== SPAC732.02c (Probable fructose-2,6-bisphosphatase C732.02c) in Schizosaccharomyces pombe [Q9URZ7] ==

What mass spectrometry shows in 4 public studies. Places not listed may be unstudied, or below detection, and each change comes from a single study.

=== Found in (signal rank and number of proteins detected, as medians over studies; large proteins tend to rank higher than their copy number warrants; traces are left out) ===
cultured cells  no. 1500 of 2400 (3 studies, 1300 to 1500)

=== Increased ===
phosphate-free medium for 4 h vs before starvation, in Schizosaccharomyces pombe whole-cell lysates: 1.4x
phosphate-free medium for 8 h vs before starvation, in Schizosaccharomyces pombe whole-cell lysates: 1.6x
phosphate-free medium for 12 h vs before starvation, in Schizosaccharomyces pombe whole-cell lysates: 1.6x
phosphate-free medium for 24 h vs before starvation, in Schizosaccharomyces pombe whole-cell lysates: 1.7x